== crn-2, Cell death-related nuclease 2, Caenorhabditis elegans ==

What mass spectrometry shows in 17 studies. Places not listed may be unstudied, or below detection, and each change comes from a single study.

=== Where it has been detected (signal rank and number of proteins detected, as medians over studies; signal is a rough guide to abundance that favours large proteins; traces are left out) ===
* young adult [no. 2000 of 5200 (2 studies, 1100 to 2800)]
* whole organism [no. 1900 of 4500 (3 studies, 1600 to 2000)]
* adult worm [no. 1400 of 2100 (1 study)]
* dauer larva [no. 1800 of 3100 (1 study)]
* whole animal [no. 2300 of 4300 (3 studies, 1500 to 2700)]
* whole body [no. 2600 of 5100 (3 studies, 2400 to 2700)]

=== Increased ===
* single whole adult Caenorhabditis elegans worms | adult day 10 vs adult day 1 | 2.9× (n=10)
* single whole adult Caenorhabditis elegans worms | adult day 5 vs adult day 1 | 1.5× (n=11)
* single whole adult Caenorhabditis elegans worms | adult day 10 vs adult day 5 | 1.8× (n=10)
* whole L1 larvae of Caenorhabditis elegans (wild type N2) | UV-B (60 mJ/cm2, 6 h) vs mock treatment | 6.8× (n=5)
* whole L1 larvae of Caenorhabditis elegans lin-52(n771) mutants | UV-B (60 mJ/cm2, 6 h) vs mock treatment | 6.3× (n=5)
* insoluble protein aggregates from Caenorhabditis elegans | day 6 vs day 0, wild type | 7.4× (n=3)
* insoluble fraction of lysate from non-synchronized hsp-17 deletion Caenorhabditis elegans heated at 37 °C | added Sip1 vs no added chaperone | 2.2× (n=4)
* whole adult C. elegans worms | day 5 vs day 1 of adulthood, wild type | 4× (n=4)
* whole adult C. elegans worms | day 15 vs day 1 of adulthood, wild type | 7.1× (n=4)
* whole adult Caenorhabditis elegans wild-type N2 worms | Pseudomonas aeruginosa PA14 infection vs E. coli OP50 in wild-type worms | 5.7× (n=5)
* whole adult Caenorhabditis elegans npr-8 mutant worms | Pseudomonas aeruginosa PA14 infection vs E. coli OP50 in npr-8 mutant worms | 14× (n=5)
* 1-day-old adult Caenorhabditis elegans wild-type worms | cisplatin (300 ug/ml, 6 h) vs untreated | 1.4× (n=4)

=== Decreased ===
* single whole aged Caenorhabditis elegans worms | mobility class C vs mobility class A | 1.6× (n=10)